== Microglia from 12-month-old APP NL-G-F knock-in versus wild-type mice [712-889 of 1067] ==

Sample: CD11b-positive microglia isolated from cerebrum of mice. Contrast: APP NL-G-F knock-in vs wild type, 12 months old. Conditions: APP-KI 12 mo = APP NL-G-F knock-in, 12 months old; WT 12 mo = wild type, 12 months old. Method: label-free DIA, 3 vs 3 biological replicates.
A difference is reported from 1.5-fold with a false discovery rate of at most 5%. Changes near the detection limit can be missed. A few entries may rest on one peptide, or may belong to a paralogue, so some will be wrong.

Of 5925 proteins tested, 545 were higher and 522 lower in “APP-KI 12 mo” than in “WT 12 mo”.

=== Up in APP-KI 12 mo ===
- Dpagt1 – UDP-N-acetylglucosamine--dolichyl-phosphate N-acetylglucosaminephosphotransferase [P42867] — 1.8×, 3/3 agree, q=0.007
- Gfap – Glial fibrillary acidic protein [P03995] — 1.8×, 3/3 agree, q=0.02
- Atg12 – Ubiquitin-like protein ATG12 [Q9CQY1] — 1.8×, 3/3 agree, q=0.002
- B3gat3 – Galactosylgalactosylxylosylprotein 3-beta-glucuronosyltransferase 3 [P58158] — 1.7×, 3/3 agree, q=0.03
- Cog1 – Conserved oligomeric Golgi complex subunit 1 [Q9Z160] — 1.7×, 3/3 agree, q=0.03
- Atp6v1d – V-type proton ATPase subunit D [P57746] — 1.7×, 3/3 agree, q=0.01
- Osbpl8 – Oxysterol-binding protein-related protein 8 [B9EJ86] — 1.7×, 3/3 agree, q=0.002
- Dhrs3 – Short-chain dehydrogenase/reductase 3 [O88876] — 1.7×, 3/3 agree, q=0.009
- Ptma – Prothymosin alpha [P26350] — 1.7×, 3/3 agree, q=0.03
- Rpl36a – Large ribosomal subunit protein eL42 [P83882] — 1.7×, 3/3 agree, q=0.02
- Tmem214 – Transmembrane protein 214 [Q8BM55] — 1.7×, 3/3 agree, q=0.003
- Ap4e1 – AP-4 complex subunit epsilon-1 [Q80V94] — 1.7×, 3/3 agree, q=0.02
- Nampt – Nicotinamide phosphoribosyltransferase [Q99KQ4] — 1.7×, 3/3 agree, q=0.003
- Cadm3 – Cell adhesion molecule 3 [Q99N28] — 1.7×, 3/3 agree, q=0.01
- Brix1 – Ribosome biogenesis protein BRX1 homolog [Q9DCA5] — 1.7×, 3/3 agree, q=0.009
- Rps27a – Ubiquitin-ribosomal protein eS31 fusion protein [P62983] — 1.7×, 3/3 agree, q=0.0007
- Nop9 – Nucleolar protein 9 [Q8BMC4] — 1.7×, 3/3 agree, q=0.02
- Q80WR5 – UPF0688 protein C1orf174 homolog — 1.7×, 3/3 agree, q=0.03
- Tmub2 – Transmembrane and ubiquitin-like domain-containing protein 2 [Q3V209] — 1.7×, 3/3 agree, q=0.02
- Rnaseh2c – Ribonuclease H2 subunit C [Q9CQ18] — 1.7×, 3/3 agree, q=0.02
- Tmed10 – Transmembrane emp24 domain-containing protein 10 [Q9D1D4] — 1.7×, 3/3 agree, q=0.004
- Aldh2 – Aldehyde dehydrogenase, mitochondrial [P47738] — 1.7×, 3/3 agree, q=0.002
- Rer1 – Protein RER1 [Q9CQU3] — 1.7×, 3/3 agree, q=0.008
- Fkbp2 – Peptidyl-prolyl cis-trans isomerase FKBP2 [P45878] — 1.7×, 3/3 agree, q=0.002
- Samsn1 – SAM domain-containing protein SAMSN-1 [P57725] — 1.7×, 3/3 agree, q=0.002
- Ero1a – ERO1-like protein alpha [Q8R180] — 1.7×, 3/3 agree, q=0.006
- Pofut2 – GDP-fucose protein O-fucosyltransferase 2 [Q8VHI3] — 1.7×, 3/3 agree, q=0.02
- Rftn1 – Raftlin [Q6A0D4] — 1.7×, 3/3 agree, q=0.02
- Elovl5 – Very long chain fatty acid elongase 5 [Q8BHI7] — 1.7×, 3/3 agree, q=0.01
- Rcn2 – Reticulocalbin-2 [Q8BP92] — 1.7×, 3/3 agree, q=0.002
- Cnih1 – Protein cornichon homolog 1 [O35372] — 1.7×, 3/3 agree, q=0.02
- Cyhr1 – Cysteine and histidine-rich protein 1 [Q9QXA1] — 1.7×, 3/3 agree, q=0.005
- Rps7 – Small ribosomal subunit protein eS7 [P62082] — 1.7×, 3/3 agree, q=0.004
- Pdxdc1 – Pyridoxal-dependent decarboxylase domain-containing protein 1 [Q99K01] — 1.7×, 3/3 agree, q=0.002
- Mrpl19 – Large ribosomal subunit protein bL19m [Q9D338] — 1.7×, 3/3 agree, q=0.007
- Lman1 – Protein ERGIC-53 [Q9D0F3] — 1.7×, 3/3 agree, q=0.002
- B4galt5 – Beta-1,4-galactosyltransferase 5 [Q9JMK0] — 1.7×, 3/3 agree, q=0.002
- Khnyn – Protein KHNYN [Q80U38] — 1.7×, 3/3 agree, q=0.02
- Ttc39b – Tetratricopeptide repeat protein 39B [Q8BYY4] — 1.7×, 3/3 agree, q=0.02
- Lman2 – Vesicular integral-membrane protein VIP36 [Q9DBH5] — 1.7×, 3/3 agree, q=0.001
- Dmxl2 – DmX-like protein 2 [Q8BPN8] — 1.7×, 3/3 agree, q=0.02
- Bri3bp – BRI3-binding protein [Q8BXV2] — 1.7×, 3/3 agree, q=0.01
- Rpl3 – Large ribosomal subunit protein uL3 [P27659] — 1.7×, 3/3 agree, q=0.001
- Babam2 – BRISC and BRCA1-A complex member 2 [Q8K3W0] — 1.7×, 3/3 agree, q=0.0006
- Nhp2 – H/ACA ribonucleoprotein complex subunit 2 [Q9CRB2] — 1.7×, 3/3 agree, q=0.006
- Nucb1 – Nucleobindin-1 [Q02819] — 1.7×, 3/3 agree, q=0.001
- Ergic2 – Endoplasmic reticulum-Golgi intermediate compartment protein 2 [Q9CR89] — 1.7×, 3/3 agree, q=0.01
- Ass1 – Argininosuccinate synthase [P16460] — 1.7×, 3/3 agree, q=0.01
- Rcn1 – Reticulocalbin-1 [Q05186] — 1.7×, 3/3 agree, q=0.02
- Wdr18 – WD repeat-containing protein 18 [Q4VBE8] — 1.7×, 3/3 agree, q=0.03
- Them6 – Protein THEM6 [Q80ZW2] — 1.7×, 3/3 agree, q=0.01
- Scly – Selenocysteine lyase [Q9JLI6] — 1.7×, 3/3 agree, q=0.004
- Nipsnap3b – Protein NipSnap homolog 3B [Q9CQE1] — 1.7×, 3/3 agree, q=0.005
- Lgi1 – Leucine-rich glioma-inactivated protein 1 [Q9JIA1] — 1.6×, 3/3 agree, q=0.04
- Rpl13 – Large ribosomal subunit protein eL13 [P47963] — 1.6×, 3/3 agree, q=0.006
- Tkt – Transketolase [P40142] — 1.6×, 3/3 agree, q=0.004
- Impact – Protein IMPACT [O55091] — 1.6×, 3/3 agree, q=0.01
- Alg10b – Dol-P-Glc:Glc(2)Man(9)GlcNAc(2)-PP-Dol alpha-1,2-glucosyltransferase [Q3UGP8] — 1.6×, 3/3 agree, q=0.05
- Sv2a – Synaptic vesicle glycoprotein 2A [Q9JIS5] — 1.6×, 3/3 agree, q=0.01
- Dynlt3 – Dynein light chain Tctex-type 3 [P56387] — 1.6×, 3/3 agree, q=0.02
- Mthfd1l – Monofunctional C1-tetrahydrofolate synthase, mitochondrial [Q3V3R1] — 1.6×, 3/3 agree, q=0.005
- Rpl26 – Large ribosomal subunit protein uL24 [P61255] — 1.6×, 3/3 agree, q=0.006
- Pold1 – DNA polymerase delta catalytic subunit [P52431] — 1.6×, 3/3 agree, q=0.01
- Ahcy – Adenosylhomocysteinase [P50247] — 1.6×, 3/3 agree, q=0.001
- Ncdn – Neurochondrin [Q9Z0E0] — 1.6×, 3/3 agree, q=0.03
- Tmed2 – Transmembrane emp24 domain-containing protein 2 [Q9R0Q3] — 1.6×, 3/3 agree, q=0.0009
- Sumo2 – Small ubiquitin-related modifier 2 [P61957] — 1.6×, 3/3 agree, q=0.002
- Galnt2 – Polypeptide N-acetylgalactosaminyltransferase 2 [Q6PB93] — 1.6×, 3/3 agree, q=0.001
- Echs1 – Enoyl-CoA hydratase, mitochondrial [Q8BH95] — 1.6×, 3/3 agree, q=0.005
- Rpl23a – Large ribosomal subunit protein uL23 [P62751] — 1.6×, 3/3 agree, q=0.004
- Ap2s1 – AP-2 complex subunit sigma [P62743] — 1.6×, 3/3 agree, q=0.004
- Cutc – Copper homeostasis protein cutC homolog [Q9D8X1] — 1.6×, 3/3 agree, q=0.001
- Msmo1 – Methylsterol monooxygenase 1 [Q9CRA4] — 1.6×, 3/3 agree, q=0.01
- Acsl6 – Long-chain-fatty-acid--CoA ligase 6 [Q91WC3] — 1.6×, 3/3 agree, q=0.009
- Npm1 – Nucleophosmin [Q61937] — 1.6×, 3/3 agree, q=0.0006
- Glul – Glutamine synthetase [P15105] — 1.6×, 3/3 agree, q=0.04
- Nup160 – Nuclear pore complex protein Nup160 [Q9Z0W3] — 1.6×, 3/3 agree, q=0.003
- Ints3 – Integrator complex subunit 3 [Q7TPD0] — 1.6×, 3/3 agree, q=0.006
- Tlr2 – Toll-like receptor 2 [Q9QUN7] — 1.6×, 3/3 agree, q=0.0009
- Prrc1 – Protein PRRC1 [Q3UPH1] — 1.6×, 3/3 agree, q=0.003
- Tecr – Very-long-chain enoyl-CoA reductase [Q9CY27] — 1.6×, 3/3 agree, q=0.004
- Cnpy2 – Protein canopy homolog 2 [Q9QXT0] — 1.6×, 3/3 agree, q=0.002
- Lrrc20 – Leucine-rich repeat-containing protein 20 [Q8CI70] — 1.6×, 3/3 agree, q=0.02
- Plod3 – Multifunctional procollagen lysine hydroxylase and glycosyltransferase LH3 [Q9R0E1] — 1.6×, 3/3 agree, q=0.008
- Slc32a1 – Vesicular inhibitory amino acid transporter [O35633] — 1.6×, 3/3 agree, q=0.04
- Mospd2 – Motile sperm domain-containing protein 2 [Q9CWP6] — 1.6×, 3/3 agree, q=0.002
- Hpf1 – Histone PARylation factor 1 [Q8CFE2] — 1.6×, 3/3 agree, q=0.002
- Abcb8 – Mitochondrial potassium channel ATP-binding subunit [Q9CXJ4] — 1.6×, 3/3 agree, q=0.01
- Vsnl1 – Visinin-like protein 1 [P62761] — 1.6×, 3/3 agree, q=0.02

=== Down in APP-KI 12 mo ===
- Ecscr – Endothelial cell-specific chemotaxis regulator [Q3TZW0] — 1.7×, 3/3 agree, q=0.0007
- Commd8 – COMM domain-containing protein 8 [Q9CZG3] — 1.7×, 3/3 agree, q=0.0006
- Stambpl1 – AMSH-like protease [Q76N33] — 1.7×, 3/3 agree, q=0.03
- Ralgps2 – Ras-specific guanine nucleotide-releasing factor RalGPS2 [Q9ERD6] — 1.7×, 3/3 agree, q=0.03
- Dennd1c – DENN domain-containing protein 1C [Q8CFK6] — 1.7×, 3/3 agree, q=0.01
- Vav2 – Guanine nucleotide exchange factor VAV2 [Q60992] — 1.7×, 3/3 agree, q=0.003
- Dclk1 – Serine/threonine-protein kinase DCLK1 [Q9JLM8] — 1.7×, 3/3 agree, q=0.02
- Matk – Megakaryocyte-associated tyrosine-protein kinase [P41242] — 1.7×, 3/3 agree, q=0.002
- Sparc – SPARC [P07214] — 1.7×, 3/3 agree, q=0.0006
- Aagab – Alpha- and gamma-adaptin-binding protein p34 [Q8R2R3] — 1.7×, 3/3 agree, q=0.002
- Plcb2 – 1-phosphatidylinositol 4,5-bisphosphate phosphodiesterase beta-2 [A3KGF7] — 1.7×, 3/3 agree, q=0.0008
- Marcksl1 – MARCKS-related protein [P28667] — 1.7×, 3/3 agree, q=0.004
- Bzw2 – eIF5-mimic protein 1 [Q91VK1] — 1.7×, 3/3 agree, q=0.006
- Pxn – Paxillin [Q8VI36] — 1.7×, 3/3 agree, q=0.001
- Lpcat3 – Lysophospholipid acyltransferase 5 [Q91V01] — 1.7×, 3/3 agree, q=0.0004
- Pik3r6 – Phosphoinositide 3-kinase regulatory subunit 6 [Q3U6Q4] — 1.7×, 3/3 agree, q=0.003
- P01864 – Ig gamma-2A chain C region secreted form — 1.7×, 3/3 agree, q=0.02
- Rab24 – Ras-related protein Rab-24 [P35290] — 1.7×, 3/3 agree, q=0.01
- Rcsd1 – CapZ-interacting protein [Q3UZA1] — 1.7×, 3/3 agree, q=0.0007
- Scrn3 – Secernin-3 [Q3TMH2] — 1.7×, 3/3 agree, q=0.0007
- Rock2 – Rho-associated protein kinase 2 [P70336] — 1.7×, 3/3 agree, q=0.0009
- Ubn1 – Ubinuclein-1 [Q4G0F8] — 1.7×, 3/3 agree, q=0.001
- Slc7a7 – Y+L amino acid transporter 1 [Q9Z1K8] — 1.7×, 3/3 agree, q=0.002
- Prpf8 – Pre-mRNA-processing-splicing factor 8 [Q99PV0] — 1.7×, 3/3 agree, q=0.003
- Rtn4 – Reticulon-4 [Q99P72] — 1.7×, 3/3 agree, q=0.0006
- Arhgap30 – Rho GTPase-activating protein 30 [Q640N3] — 1.7×, 3/3 agree, q=0.002
- Tgfbr1 – TGF-beta receptor type-1 [Q64729] — 1.7×, 3/3 agree, q=0.0007
- Gpsm3 – G-protein-signaling modulator 3 [Q3U1Z5] — 1.7×, 3/3 agree, q=0.002
- Selplg – P-selectin glycoprotein ligand 1 [Q62170] — 1.7×, 3/3 agree, q=0.02
- Prpf40a – Pre-mRNA-processing factor 40 homolog A [Q9R1C7] — 1.7×, 3/3 agree, q=0.004
- Naaa – N-acylethanolamine-hydrolyzing acid amidase [Q9D7V9] — 1.7×, 3/3 agree, q=0.02
- Commd10 – COMM domain-containing protein 10 [Q8JZY2] — 1.7×, 3/3 agree, q=0.0007
- Myo1b – Unconventional myosin-Ib [P46735] — 1.7×, 3/3 agree, q=0.01
- Cav1 – Caveolin-1 [P49817] — 1.7×, 3/3 agree, q=0.004
- Casp8 – Caspase-8 [O89110] — 1.7×, 3/3 agree, q=0.0004
- Rhoq – Rho-related GTP-binding protein RhoQ [Q8R527] — 1.7×, 3/3 agree, q=0.03
- Khk – Ketohexokinase [P97328] — 1.6×, 3/3 agree, q=0.005
- Prps2 – Ribose-phosphate pyrophosphokinase 2 [Q9CS42] — 1.6×, 3/3 agree, q=0.002
- Gnai1 – Guanine nucleotide-binding protein G(i) subunit alpha-1 [B2RSH2] — 1.6×, 3/3 agree, q=0.01
- Ppp1r12c – Protein phosphatase 1 regulatory subunit 12C [Q3UMT1] — 1.6×, 3/3 agree, q=0.002
- Itgam – Integrin alpha-M [P05555] — 1.6×, 3/3 agree, q=0.003
- Scrn2 – Secernin-2 [Q8VCA8] — 1.6×, 3/3 agree, q=0.004
- Jak1 – Tyrosine-protein kinase JAK1 [P52332] — 1.6×, 3/3 agree, q=0.002
- Xylb – Xylulose kinase [Q3TNA1] — 1.6×, 3/3 agree, q=0.003
- Arhgdib – Rho GDP-dissociation inhibitor 2 [Q61599] — 1.6×, 3/3 agree, q=0.0005
- Swap70 – Switch-associated protein 70 [Q6A028] — 1.6×, 3/3 agree, q=0.002
- Ptdss2 – Phosphatidylserine synthase 2 [Q9Z1X2] — 1.6×, 3/3 agree, q=0.008
- Rbm39 – RNA-binding protein 39 [Q8VH51] — 1.6×, 3/3 agree, q=0.002
- F13a1 – Coagulation factor XIII A chain [Q8BH61] — 1.6×, 3/3 agree, q=0.003
- Zyx – Zyxin [Q62523] — 1.6×, 3/3 agree, q=0.001
- Trip10 – Cdc42-interacting protein 4 [Q8CJ53] — 1.6×, 3/3 agree, q=0.03
- Tubb2b – Tubulin beta-2B chain [Q9CWF2] — 1.6×, 3/3 agree, q=0.002
- Brk1 – Protein BRICK1 [Q91VR8] — 1.6×, 3/3 agree, q=0.01
- Orai1 – Calcium release-activated calcium channel protein 1 [Q8BWG9] — 1.6×, 3/3 agree, q=0.03
- Rab3il1 – Guanine nucleotide exchange factor for Rab-3A [Q8VDV3] — 1.6×, 3/3 agree, q=0.0004
- Dffa – DNA fragmentation factor subunit alpha [O54786] — 1.6×, 3/3 agree, q=0.01
- Ccr5 – C-C chemokine receptor type 5 [P51682] — 1.6×, 3/3 agree, q=0.05
- Arhgap22 – Rho GTPase-activating protein 22 [Q8BL80] — 1.6×, 3/3 agree, q=0.0006
- Smad2 – Mothers against decapentaplegic homolog 2 [Q62432] — 1.6×, 3/3 agree, q=0.004
- Gnb4 – Guanine nucleotide-binding protein subunit beta-4 [P29387] — 1.6×, 3/3 agree, q=0.005
- Ccm2 – Cerebral cavernous malformations protein 2 homolog [Q8K2Y9] — 1.6×, 3/3 agree, q=0.004
- Pacsin2 – Protein kinase C and casein kinase substrate in neurons protein 2 [Q9WVE8] — 1.6×, 3/3 agree, q=0.0005
- Trim47 – E3 ubiquitin-protein ligase TRIM47 [Q8C0E3] — 1.6×, 3/3 agree, q=0.002
- Trio – Triple functional domain protein [Q0KL02] — 1.6×, 3/3 agree, q=0.03
- Nras – GTPase NRas [P08556] — 1.6×, 3/3 agree, q=0.002
- Zfyve19 – Abscission/NoCut checkpoint regulator [Q9DAZ9] — 1.6×, 3/3 agree, q=0.003
- Map4 – Microtubule-associated protein 4 [P27546] — 1.6×, 3/3 agree, q=0.001
- Commd1 – COMM domain-containing protein 1 [Q8K4M5] — 1.6×, 3/3 agree, q=0.001
- Gpd1l – Glycerol-3-phosphate dehydrogenase 1-like protein [Q3ULJ0] — 1.6×, 3/3 agree, q=0.0007
- Cst3 – Cystatin-C [P21460] — 1.6×, 3/3 agree, q=0.0007
- Gatd1 – Glutamine amidotransferase-like class 1 domain-containing protein 1 [Q8BFQ8] — 1.6×, 3/3 agree, q=0.008
- C5ar1 – C5a anaphylatoxin chemotactic receptor 1 [P30993] — 1.6×, 3/3 agree, q=0.01
- Nherf2 – Na(+)/H(+) exchange regulatory cofactor NHE-RF2 [Q9JHL1] — 1.6×, 3/3 agree, q=0.01
- Arhgap45 – Rho GTPase-activating protein 45 [Q3TBD2] — 1.6×, 3/3 agree, q=0.0005
- Gclc – Glutamate--cysteine ligase catalytic subunit [P97494] — 1.6×, 3/3 agree, q=0.002
- Pi4ka – Phosphatidylinositol 4-kinase alpha [E9Q3L2] — 1.6×, 3/3 agree, q=0.01
- Lrch4 – Leucine-rich repeat and calponin homology domain-containing protein 4 [Q921G6] — 1.6×, 3/3 agree, q=0.003
- Tbck – TBC domain-containing protein kinase-like protein [Q8BM85] — 1.6×, 3/3 agree, q=0.001
- Irak1 – Interleukin-1 receptor-associated kinase 1 [Q62406] — 1.6×, 3/3 agree, q=0.001
- Cd151 – CD151 antigen [O35566] — 1.6×, 3/3 agree, q=0.05
- Fez2 – Fasciculation and elongation protein zeta-2 [Q6TYB5] — 1.6×, 3/3 agree, q=0.004
- Gcsh – Glycine cleavage system H protein, mitochondrial [Q91WK5] — 1.6×, 3/3 agree, q=0.001
- Itga6 – Integrin alpha-6 [Q61739] — 1.6×, 3/3 agree, q=0.003
- Snx9 – Sorting nexin-9 [Q91VH2] — 1.6×, 3/3 agree, q=0.004
- Lrrc57 – Leucine-rich repeat-containing protein 57 [Q9D1G5] — 1.6×, 3/3 agree, q=0.001
- Cradd – Death domain-containing protein CRADD [O88843] — 1.6×, 3/3 agree, q=0.005
- Akap13 – A-kinase anchor protein 13 [E9Q394] — 1.6×, 3/3 agree, q=0.008
- Prex1 – Phosphatidylinositol 3,4,5-trisphosphate-dependent Rac exchanger 1 protein [Q69ZK0] — 1.6×, 3/3 agree, q=0.002
- Il6st – Interleukin-6 receptor subunit beta [Q00560] — 1.6×, 3/3 agree, q=0.008